Title: LPU83_0883, Uncharacterized protein in Rhizobium favelukesii

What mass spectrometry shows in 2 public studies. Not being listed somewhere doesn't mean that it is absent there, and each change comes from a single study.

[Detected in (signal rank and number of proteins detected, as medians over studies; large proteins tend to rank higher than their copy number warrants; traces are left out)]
  cultured cells — rank 900 of 3300 (1 study)

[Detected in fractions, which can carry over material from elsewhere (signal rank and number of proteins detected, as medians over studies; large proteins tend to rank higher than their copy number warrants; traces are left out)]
  cultured cells, culture medium — rank 83 of 1000 (1 study)

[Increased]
  cytosolic protein fraction of Rhizobium favelukesii LPU83 cultures; acid stress (pH 4.6) vs neutral pH 7: 9.8x (n=3)